## Major facilitator superfamily domain containing 10 (MFSD10), Canis lupus

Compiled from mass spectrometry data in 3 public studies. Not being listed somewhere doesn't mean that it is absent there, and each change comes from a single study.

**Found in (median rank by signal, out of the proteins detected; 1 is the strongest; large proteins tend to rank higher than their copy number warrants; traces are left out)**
- endothelial colony-forming cells [no. 290 of 7200 (1 study)]
- mammary tumor [no. 520 of 2000 (1 study)]

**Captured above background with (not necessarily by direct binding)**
- claudin 15 pull-down vs GFP alone [anti-GFP pull-downs from MDCK-C7 cells expressing tagged human claudins or GFP]: quantified only in Claudin 15 (n=4)
- claudin 18.1 pull-down vs GFP alone [anti-GFP pull-downs from MDCK-C7 cells expressing tagged human claudins or GFP]: quantified only in Claudin 18.1 (n=4)